== Cytohesin-3 (Cyth3), Rattus norvegicus ==

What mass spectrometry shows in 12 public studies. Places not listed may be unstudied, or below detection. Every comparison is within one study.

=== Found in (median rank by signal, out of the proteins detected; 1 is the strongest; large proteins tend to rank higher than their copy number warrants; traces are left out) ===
* PC12 cells [#1400 of 2900 (2 studies, 890 to 2000)]
* hippocampus [#2300 of 6400 (4 studies, 1800 to 2900)]
* glomerulus [#2600 of 6200 (1 study)]
* cerebellar white matter [#2400 of 4900 (1 study)]
* cerebellum molecular layer [#2400 of 5100 (1 study)]
* medial prefrontal cortex [#2800 of 4500 (1 study)]
* spinal cord [#3600 of 7100 (1 study)]
* cultured neuronal cells [#3700 of 6300 (1 study)]
* kidney tubules [#3700 of 5900 (1 study)]
* frontal cortex [#4300 of 6700 (1 study)]

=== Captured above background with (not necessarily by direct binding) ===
* wild-type 14-3-3 pull-down vs K49E mutant 14-3-3 pull-down, both with vehicle [GST-14-3-3 epsilon pull-downs from cortical neuron lysate of embryonic rats]: quantified only in WT vehicle (n=3)

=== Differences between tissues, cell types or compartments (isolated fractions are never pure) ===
* tubules vs glomeruli, after ex vivo perifusion [Rattus norvegicus]: 2.9x lower (n=3)